== BP1467, Iron-sulfur cluster carrier protein, Bordetella pertussis ==

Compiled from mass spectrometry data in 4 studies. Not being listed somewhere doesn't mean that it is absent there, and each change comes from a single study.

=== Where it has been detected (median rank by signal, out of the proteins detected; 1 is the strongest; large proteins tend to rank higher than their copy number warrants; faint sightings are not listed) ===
cultured cells  rank 320 of 1500 (4 studies, 230 to 440)

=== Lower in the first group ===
Bordetella pertussis Tohama I cultured in Steiner-Scholte medium; hfq deletion vs wild type, both in iron-depleted medium: quantified only in WT iron-depleted (n=4)
Bordetella pertussis Tohama I cultured in Steiner-Scholte medium; iron-depleted vs iron-replete medium, wild type: 31-fold (n=4)
Bordetella pertussis Tohama I cultured in Steiner-Scholte medium; iron-depleted vs iron-replete medium, hfq mutant: quantified only in hfq mutant iron-replete (n=4)